== cho2 (Phosphatidylethanolamine N-methyltransferase) in Schizosaccharomyces pombe [O74787] ==

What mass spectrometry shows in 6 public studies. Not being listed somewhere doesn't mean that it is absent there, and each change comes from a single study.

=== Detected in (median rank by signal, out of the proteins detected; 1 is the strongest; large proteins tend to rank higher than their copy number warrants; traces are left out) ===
* cultured cells | #580 of 1800 (4 studies, 500 to 840)

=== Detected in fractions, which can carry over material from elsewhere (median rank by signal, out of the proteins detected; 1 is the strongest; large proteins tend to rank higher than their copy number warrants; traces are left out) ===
* cultured cells, culture medium | #490 of 2800 (1 study)

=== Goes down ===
* phosphate-free medium for 24 h vs before starvation, in Schizosaccharomyces pombe whole-cell lysates: 1.3-fold